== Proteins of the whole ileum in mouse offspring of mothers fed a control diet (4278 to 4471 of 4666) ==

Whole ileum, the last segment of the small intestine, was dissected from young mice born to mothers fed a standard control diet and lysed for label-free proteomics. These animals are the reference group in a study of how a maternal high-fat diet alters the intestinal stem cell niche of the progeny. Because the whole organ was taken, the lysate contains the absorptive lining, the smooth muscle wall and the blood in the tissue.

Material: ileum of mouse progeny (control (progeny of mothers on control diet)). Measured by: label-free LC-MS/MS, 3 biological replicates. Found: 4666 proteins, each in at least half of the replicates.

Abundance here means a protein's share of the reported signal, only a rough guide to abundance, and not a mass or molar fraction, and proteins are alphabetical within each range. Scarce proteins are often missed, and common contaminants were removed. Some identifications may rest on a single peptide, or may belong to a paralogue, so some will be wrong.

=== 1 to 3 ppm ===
{"Gene name": "Abhd4", "Protein name": "(Lyso)-N-acylphosphatidylethanolamine lipase"}
{"Gene name": "Acta1", "Protein name": "Actin, alpha skeletal muscle"}
{"Gene name": "Ahctf1", "Protein name": "Protein ELYS"}
{"Gene name": "Aldh3b3", "Protein name": "Aldehyde dehydrogenase family 3 member B3"}
{"Gene name": "Alkbh3", "Protein name": "Alpha-ketoglutarate-dependent dioxygenase alkB homolog 3"}
{"Gene name": "Arf2", "Protein name": "ADP-ribosylation factor 2"}
{"Gene name": "Arhgap35", "Protein name": "Rho GTPase-activating protein 35"}
{"Gene name": "Arrb2", "Protein name": "Beta-arrestin-2"}
{"Gene name": "Ascc2", "Protein name": "Activating signal cointegrator 1 complex subunit 2"}
{"Gene name": "Atg16l1", "Protein name": "Autophagy-related protein 16-1"}
{"Gene name": "Atg4b", "Protein name": "Cysteine protease ATG4B"}
{"Gene name": "Atp2c1", "Protein name": "Calcium-transporting ATPase type 2C member 1"}
{"Gene name": "Atp6ap2", "Protein name": "Renin receptor"}
{"Gene name": "Atxn2l", "Protein name": "Ataxin-2-like protein"}
{"Gene name": "Bacc1", "Protein name": "BPTF-associated chromatin complex component 1"}
{"Gene name": "Bcr", "Protein name": "Breakpoint cluster region protein"}
{"Gene name": "C2cd5", "Protein name": "C2 domain-containing protein 5"}
{"Gene name": "Ccdc93", "Protein name": "Coiled-coil domain-containing protein 93"}
{"Gene name": "Ccl25", "Protein name": "C-C motif chemokine 25"}
{"Gene name": "Cdk2", "Protein name": "Cyclin-dependent kinase 2"}
{"Gene name": "Cfap58", "Protein name": "Cilia- and flagella-associated protein 58"}
{"Gene name": "Chmp4c", "Protein name": "Charged multivesicular body protein 4c"}
{"Gene name": "Cib1", "Protein name": "Calcium and integrin-binding protein 1"}
{"Gene name": "Clasp2", "Protein name": "CLIP-associating protein 2"}
{"Gene name": "Cmc1", "Protein name": "COX assembly mitochondrial protein homolog"}
{"Gene name": "Cmtm4", "Protein name": "CKLF-like MARVEL transmembrane domain-containing protein 4"}
{"Gene name": "Commd4", "Protein name": "COMM domain-containing protein 4"}
{"Gene name": "Commd8", "Protein name": "COMM domain-containing protein 8"}
{"Gene name": "Cpb2", "Protein name": "Carboxypeptidase B2"}
{"Gene name": "Cracr2a", "Protein name": "EF-hand calcium-binding domain-containing protein 4B"}
{"Gene name": "Csrp2", "Protein name": "Cysteine and glycine-rich protein 2"}
{"Gene name": "Ctnna2", "Protein name": "Catenin alpha-2"}
{"Gene name": "Cwh43", "Protein name": "PGAP2-interacting protein"}
{"Gene name": "Cyp2d11", "Protein name": "Cytochrome P450 2D11"}
{"Gene name": "Dido1", "Protein name": "Death-inducer obliterator 1"}
{"Gene name": "Dipk2a", "Protein name": "Divergent protein kinase domain 2A"}
{"Gene name": "Dnaaf5", "Protein name": "Dynein axonemal assembly factor 5"}
{"Gene name": "Dpp8", "Protein name": "Dipeptidyl peptidase 8"}
{"Gene name": "Eef1e1", "Protein name": "Eukaryotic translation elongation factor 1 epsilon-1"}
{"Gene name": "Ei24", "Protein name": "Etoposide-induced protein 2.4"}
{"Gene name": "Eif4e3", "Protein name": "Eukaryotic translation initiation factor 4E type 3"}
{"Gene name": "Eml3", "Protein name": "Echinoderm microtubule-associated protein-like 3"}
{"Gene name": "Ephb4", "Protein name": "Ephrin type-B receptor 4"}
{"Gene name": "Epn1", "Protein name": "Epsin-1"}
{"Gene name": "Etnk1", "Protein name": "Ethanolamine kinase 1"}
{"Gene name": "Exosc1", "Protein name": "Exosome complex component CSL4"}
{"Gene name": "F8a1", "Protein name": "40-kDa huntingtin-associated protein"}
{"Gene name": "Fam136a", "Protein name": "Protein FAM136A"}
{"Gene name": "Fam98a", "Protein name": "Protein FAM98A"}
{"Gene name": "Fbxl20", "Protein name": "F-box/LRR-repeat protein 20"}
{"Gene name": "Fbxl8", "Protein name": "F-box/LRR-repeat protein 8"}
{"Gene name": "Fbxo30", "Protein name": "F-box only protein 30"}
{"Gene name": "Fip1l1", "Protein name": "Pre-mRNA 3'-end-processing factor FIP1"}
{"Gene name": "Fxn", "Protein name": "Frataxin, mitochondrial"}
{"Gene name": "Fxyd1", "Protein name": "Phospholemman"}
{"Gene name": "Galnt10", "Protein name": "Polypeptide N-acetylgalactosaminyltransferase 10"}
{"Gene name": "Gnai1", "Protein name": "Guanine nucleotide-binding protein G(i) subunit alpha-1"}
{"Gene name": "Golga3", "Protein name": "Golgin subfamily A member 3"}
{"Gene name": "Gpr39", "Protein name": "G-protein coupled receptor 39"}
{"Gene name": "Gramd4", "Protein name": "GRAM domain-containing protein 4"}
{"Gene name": "Grwd1", "Protein name": "Glutamate-rich WD repeat-containing protein 1"}
{"Gene name": "Gtf2f1", "Protein name": "General transcription factor IIF subunit 1"}
{"Gene name": "Gtf2ird1", "Protein name": "General transcription factor II-I repeat domain-containing protein 1"}
{"Gene name": "H2-Q10", "Protein name": "H-2 class I histocompatibility antigen, Q10 alpha chain"}
{"Gene name": "Hcls1", "Protein name": "Hematopoietic lineage cell-specific protein"}
{"Gene name": "Hells", "Protein name": "Lymphocyte-specific helicase"}
{"Gene name": "Hhatl", "Protein name": "Protein-cysteine N-palmitoyltransferase HHAT-like protein"}
{"Gene name": "Hpdl", "Protein name": "4-hydroxyphenylpyruvate dioxygenase-like protein"}
{"Gene name": "Hs2st1", "Protein name": "Heparan sulfate 2-O-sulfotransferase 1"}
{"Gene name": "Hsbp1", "Protein name": "Heat shock factor-binding protein 1"}
{"Gene name": "Imp3", "Protein name": "U3 small nucleolar ribonucleoprotein protein IMP3"}
{"Gene name": "Impdh1", "Protein name": "Inosine-5'-monophosphate dehydrogenase 1"}
{"Gene name": "Inpp4a", "Protein name": "Inositol polyphosphate-4-phosphatase type I A"}
{"Gene name": "Itih1", "Protein name": "Inter-alpha-trypsin inhibitor heavy chain H1"}
{"Gene name": "Itih5", "Protein name": "Inter-alpha-trypsin inhibitor heavy chain H5"}
{"Gene name": "Jak2", "Protein name": "Tyrosine-protein kinase JAK2"}
{"Gene name": "Klhl13", "Protein name": "Kelch-like protein 13"}
{"Gene name": "Leng9", "Protein name": "Leukocyte receptor cluster member 9"}
{"Gene name": "Limd1", "Protein name": "LIM domain-containing protein 1"}
{"Gene name": "Malrd1", "Protein name": "MAM and LDL-receptor class A domain-containing protein 1"}
{"Gene name": "Man1a2", "Protein name": "Mannosyl-oligosaccharide 1,2-alpha-mannosidase IB"}
{"Gene name": "Mecp2", "Protein name": "Methyl-CpG-binding protein 2"}
{"Gene name": "Med1", "Protein name": "Mediator of RNA polymerase II transcription subunit 1"}
{"Gene name": "Med14", "Protein name": "Mediator of RNA polymerase II transcription subunit 14"}
{"Gene name": "Mettl1", "Protein name": "tRNA (guanine-N(7)-)-methyltransferase"}
{"Gene name": "Mfap1b", "Protein name": "Microfibrillar-associated protein 1B"}
{"Gene name": "Mien1", "Protein name": "Migration and invasion enhancer 1"}
{"Gene name": "Minpp1", "Protein name": "Multiple inositol polyphosphate phosphatase 1"}
{"Gene name": "Mipep", "Protein name": "Mitochondrial intermediate peptidase"}
{"Gene name": "Mpp7", "Protein name": "MAGUK p55 subfamily member 7"}
{"Gene name": "Mrpl50", "Protein name": "Large ribosomal subunit protein mL50"}
{"Gene name": "Msrb3", "Protein name": "Methionine-R-sulfoxide reductase B3, mitochondrial"}
{"Gene name": "Mtmr14", "Protein name": "Phosphatidylinositol-3,5-bisphosphate 3-phosphatase MTMR14"}
{"Gene name": "Myo5a", "Protein name": "Unconventional myosin-Va"}
{"Gene name": "Naip2", "Protein name": "Baculoviral IAP repeat-containing protein 1b"}
{"Gene name": "Ncapd3", "Protein name": "Condensin-2 complex subunit D3"}
{"Gene name": "Ncbp2", "Protein name": "Nuclear cap-binding protein subunit 2"}
{"Gene name": "Nck1", "Protein name": "SH2/SH3 adapter protein Nck1"}
{"Gene name": "Nipbl", "Protein name": "Nipped-B-like protein"}
{"Gene name": "Noc2l", "Protein name": "Nucleolar complex protein 2 homolog"}
{"Gene name": "Nrbp2", "Protein name": "Nuclear receptor-binding protein 2"}
{"Gene name": "Nsa2", "Protein name": "Ribosome biogenesis protein NSA2 homolog"}
{"Gene name": "Nup58", "Protein name": "Nucleoporin p58/p45"}
{"Gene name": "Oxr1", "Protein name": "Oxidation resistance protein 1"}
{"Gene name": "P18527", "Protein name": "Ig heavy chain V region 914"}
{"Gene name": "Pacc1", "Protein name": "Proton-activated chloride channel"}
{"Gene name": "Pals1", "Protein name": "Protein PALS1"}
{"Gene name": "Patj", "Protein name": "InaD-like protein"}
{"Gene name": "Pbld1", "Protein name": "Phenazine biosynthesis-like domain-containing protein 1"}
{"Gene name": "Pcif1", "Protein name": "mRNA (2'-O-methyladenosine-N(6)-)-methyltransferase"}
{"Gene name": "Pde6b", "Protein name": "Rod cGMP-specific 3',5'-cyclic phosphodiesterase subunit beta"}
{"Gene name": "Pex26", "Protein name": "Peroxisome assembly protein 26"}
{"Gene name": "Pex3", "Protein name": "Peroxisomal biogenesis factor 3"}
{"Gene name": "Pex6", "Protein name": "Peroxisomal ATPase PEX6"}
{"Gene name": "Phax", "Protein name": "Phosphorylated adapter RNA export protein"}
{"Gene name": "Plcg1", "Protein name": "1-phosphatidylinositol 4,5-bisphosphate phosphodiesterase gamma-1"}
{"Gene name": "Plekha1", "Protein name": "Pleckstrin homology domain-containing family A member 1"}
{"Gene name": "Plekho2", "Protein name": "Pleckstrin homology domain-containing family O member 2"}
{"Gene name": "Plod1", "Protein name": "Procollagen-lysine,2-oxoglutarate 5-dioxygenase 1"}
{"Gene name": "Pnliprp2", "Protein name": "Pancreatic lipase-related protein 2"}
{"Gene name": "Pnpla2", "Protein name": "Patatin-like phospholipase domain-containing protein 2"}
{"Gene name": "Pnpla8", "Protein name": "Calcium-independent phospholipase A2-gamma"}
{"Gene name": "Pola1", "Protein name": "DNA polymerase alpha catalytic subunit"}
{"Gene name": "Polr2g", "Protein name": "DNA-directed RNA polymerase II subunit RPB7"}
{"Gene name": "Ppp1r9b", "Protein name": "Neurabin-2"}
{"Gene name": "Prkdc", "Protein name": "DNA-dependent protein kinase catalytic subunit"}
{"Gene name": "Prorp", "Protein name": "Mitochondrial ribonuclease P catalytic subunit"}
{"Gene name": "Psmg4", "Protein name": "Proteasome assembly chaperone 4"}
{"Gene name": "Ptbp2", "Protein name": "Polypyrimidine tract-binding protein 2"}
{"Gene name": "Ptcd1", "Protein name": "Pentatricopeptide repeat-containing protein 1, mitochondrial"}
{"Gene name": "Ptp4a1", "Protein name": "Protein tyrosine phosphatase type IVA 1"}
{"Gene name": "Ptprn2", "Protein name": "Receptor-type tyrosine-protein phosphatase N2"}
{"Gene name": "Rai14", "Protein name": "Ankycorbin"}
{"Gene name": "Ralbp1", "Protein name": "RalA-binding protein 1"}
{"Gene name": "Rap1gap2", "Protein name": "Rap1 GTPase-activating protein 2"}
{"Gene name": "Rbbp6", "Protein name": "E3 ubiquitin-protein ligase RBBP6"}
{"Gene name": "Rcbtb1", "Protein name": "RCC1 and BTB domain-containing protein 1"}
{"Gene name": "Renbp", "Protein name": "N-acylglucosamine 2-epimerase"}
{"Gene name": "Retreg3", "Protein name": "Reticulophagy regulator 3"}
{"Gene name": "Rif1", "Protein name": "Telomere-associated protein RIF1"}
{"Gene name": "Rint1", "Protein name": "RAD50-interacting protein 1"}
{"Gene name": "Rpa3", "Protein name": "Replication protein A 14 kDa subunit"}
{"Gene name": "Rpap1", "Protein name": "RNA polymerase II-associated protein 1"}
{"Gene name": "Rpp38", "Protein name": "Ribonuclease P protein subunit p38"}
{"Gene name": "Rps6ka5", "Protein name": "Ribosomal protein S6 kinase alpha-5"}
{"Gene name": "Scd3", "Protein name": "Acyl-CoA desaturase 3"}
{"Gene name": "Sh3yl1", "Protein name": "SH3 domain-containing YSC84-like protein 1"}
{"Gene name": "Siae", "Protein name": "Sialate O-acetylesterase"}
{"Gene name": "Sipa1l3", "Protein name": "Signal-induced proliferation-associated 1-like protein 3"}
{"Gene name": "Slc10a5", "Protein name": "Sodium/bile acid cotransporter 5"}
{"Gene name": "Slc2a3", "Protein name": "Solute carrier family 2, facilitated glucose transporter member 3"}
{"Gene name": "Slc37a1", "Protein name": "Glucose-6-phosphate exchanger SLC37A1"}
{"Gene name": "Slc38a2", "Protein name": "Sodium-coupled neutral amino acid symporter 2"}
{"Gene name": "Slfn5", "Protein name": "Schlafen family member 5"}
{"Gene name": "Smarcc1", "Protein name": "SWI/SNF complex subunit SMARCC1"}
{"Gene name": "Smndc1", "Protein name": "Survival of motor neuron-related-splicing factor 30"}
{"Gene name": "Snap91", "Protein name": "Clathrin coat assembly protein AP180"}
{"Gene name": "Snx14", "Protein name": "Sorting nexin-14"}
{"Gene name": "Spon1", "Protein name": "Spondin-1"}
{"Gene name": "Sppl2a", "Protein name": "Signal peptide peptidase-like 2A"}
{"Gene name": "Sqstm1", "Protein name": "Sequestosome-1"}
{"Gene name": "Stoml1", "Protein name": "Stomatin-like protein 1"}
{"Gene name": "Sts", "Protein name": "Steryl-sulfatase"}
{"Gene name": "Syap1", "Protein name": "Synapse-associated protein 1"}
{"Gene name": "Sytl4", "Protein name": "Synaptotagmin-like protein 4"}
{"Gene name": "Taf9", "Protein name": "Transcription initiation factor TFIID subunit 9"}
{"Gene name": "Taok1", "Protein name": "Serine/threonine-protein kinase TAO1"}
{"Gene name": "Tbc1d5", "Protein name": "TBC1 domain family member 5"}
{"Gene name": "Tbck", "Protein name": "TBC domain-containing protein kinase-like protein"}
{"Gene name": "Tdrd3", "Protein name": "Tudor domain-containing protein 3"}
{"Gene name": "Themis3", "Protein name": "Protein THEMIS3"}
{"Gene name": "Tm7sf2", "Protein name": "Delta(14)-sterol reductase TM7SF2"}
{"Gene name": "Tmem164", "Protein name": "Transmembrane protein 164"}
{"Gene name": "Tmem209", "Protein name": "Transmembrane protein 209"}
{"Gene name": "Tmem223", "Protein name": "Transmembrane protein 223"}
{"Gene name": "Trappc2", "Protein name": "Trafficking protein particle complex subunit 2"}
{"Gene name": "Trex1", "Protein name": "Three-prime repair exonuclease 1"}
{"Gene name": "Trub2", "Protein name": "Pseudouridylate synthase TRUB2, mitochondrial"}
{"Gene name": "Tspan4", "Protein name": "Tetraspanin-4"}
{"Gene name": "Tut1", "Protein name": "Speckle targeted PIP5K1A-regulated poly(A) polymerase"}
{"Gene name": "Ubac2", "Protein name": "Ubiquitin-associated domain-containing protein 2"}
{"Gene name": "Ube3b", "Protein name": "Ubiquitin-protein ligase E3B"}
{"Gene name": "Ubr1", "Protein name": "E3 ubiquitin-protein ligase UBR1"}
{"Gene name": "Uqcc2", "Protein name": "Ubiquinol-cytochrome c reductase complex assembly factor 2"}
{"Gene name": "Urgcp", "Protein name": "Up-regulator of cell proliferation"}
{"Gene name": "Utp15", "Protein name": "U3 small nucleolar RNA-associated protein 15 homolog"}
{"Gene name": "Washc2", "Protein name": "WASH complex subunit 2"}
{"Gene name": "Wdr18", "Protein name": "WD repeat-containing protein 18"}
{"Gene name": "Wdr43", "Protein name": "WD repeat-containing protein 43"}
{"Gene name": "Wdr75", "Protein name": "WD repeat-containing protein 75"}
{"Gene name": "Wwp2", "Protein name": "NEDD4-like E3 ubiquitin-protein ligase WWP2"}
{"Gene name": "Xpo4", "Protein name": "Exportin-4"}
{"Gene name": "Zer1", "Protein name": "Protein zer-1 homolog"}
{"Gene name": "Znf622", "Protein name": "Cytoplasmic 60S subunit biogenesis factor ZNF622"}